## Sus scrofa MYH6 (Myosin-6)

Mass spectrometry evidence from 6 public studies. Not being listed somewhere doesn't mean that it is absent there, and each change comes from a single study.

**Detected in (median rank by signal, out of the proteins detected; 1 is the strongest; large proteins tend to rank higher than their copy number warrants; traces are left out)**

  heart; no. 2 of 2400 (1 study)
  heart left ventricle; no. 81 of 3500 (1 study)
  longissimus dorsi muscle; no. 190 of 5100 (1 study)
  vocal fold; no. 140 of 1600 (1 study)
  heart; no. 400 of 1400 (1 study)
  fermented sausage (Sus scrofa with Lactococcus lactis); no. 570 of 1900 (1 study)

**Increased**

  longissimus dorsi muscle of large-body Lijiang pigs; 6 months vs 0 months old, large-body Lijiang pigs: 2.2-fold (n=3)